Homo sapiens PR domain-containing protein 11 (PRDM11) [Q9NQV5]

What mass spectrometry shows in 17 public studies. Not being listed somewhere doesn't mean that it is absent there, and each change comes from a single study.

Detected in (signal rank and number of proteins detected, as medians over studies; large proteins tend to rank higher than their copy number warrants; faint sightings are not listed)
iPSC-derived cardiac cells — #3100 of 6800 (1 study)
PANC-1 cells — #4500 of 8600 (1 study)
germinal vesicle oocytes — #3900 of 6000 (1 study)
lentoid bodies — #6000 of 8700 (1 study)
D283 Med cells — #6600 of 9600 (1 study)

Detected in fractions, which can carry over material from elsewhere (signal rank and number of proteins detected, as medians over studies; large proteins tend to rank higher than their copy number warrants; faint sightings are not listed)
MCF-12F cells, mitochondria — #400 of 2100 (1 study)

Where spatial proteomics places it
nucleus — NCI-H1568 cells, NCI-H727 cells

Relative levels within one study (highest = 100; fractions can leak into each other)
NALM-16 cells 100, COG-LL-402h cells 93, COG-LL-355h cells 73, COG-LL-394h cells 67, down to ALL-PO cells 16

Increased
alpha variant SARS-CoV-2 (7 days) vs not infected [human Calu-3 lung adenocarcinoma cells]: 1.4x (n=3)
embryoid body differentiation vs undifferentiated stem cells [embryoid bodies differentiated from human H9 embryonic stem cells vs human H9 embryonic stem cells]: 1.5x (n=3)
day 6 vs day 0 of neuronal differentiation [H9 human embryonic stem cells differentiating into induced neurons by NGN2 induction]: 1.4x (n=2)
day 8 vs day 0 of neuronal differentiation [H9 human embryonic stem cells differentiating into induced neurons by NGN2 induction]: 1.5x (n=2)
day 10 vs day 0 of neuronal differentiation [H9 human embryonic stem cells differentiating into induced neurons by NGN2 induction]: 1.5x (n=2)
day 12 vs day 0 of neuronal differentiation [H9 human embryonic stem cells differentiating into induced neurons by NGN2 induction]: 1.5x (n=2)
day 60 vs day 5 of maturation, wild type [human iPSC-derived cardiomyocytes]: quantified only in WT day 60 flat (n=3)
passage 0 vs day 17 of differentiation [human induced pluripotent stem cells differentiated into keratinocytes in culture]: 2.7x (n=5)
500 nM brequinar (7 days) vs DMSO [human PaTu-8902 pancreatic cancer cells]: 1.7x (n=3)
5 uM brequinar (7 days) vs DMSO [human PaTu-8902 pancreatic cancer cells]: 1.9x (n=3)

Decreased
Ngn2-induced neurons (18 days) vs hiPSCs [human hiPSC-derived Ngn2-induced neurons vs human hiPSCs]: 5.4x (n=2)
iPSC 201B7 vs parental dermal fibroblasts [human induced pluripotent stem cells 201B7 vs human dermal fibroblasts HDF1388 in culture]: 1.7x (n=3)

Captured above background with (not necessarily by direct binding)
anti-SUMO2/3 IP vs control IgG IP, in wild-type cells [immunoprecipitates from human U2OS cells]: quantified only in WT SUMO2/3 IP (n=3)
anti-SUMO2/3 IP vs control IgG IP, in SENP3 knockout cells [immunoprecipitates from human U2OS cells]: quantified only in KO SUMO2/3 IP (n=3)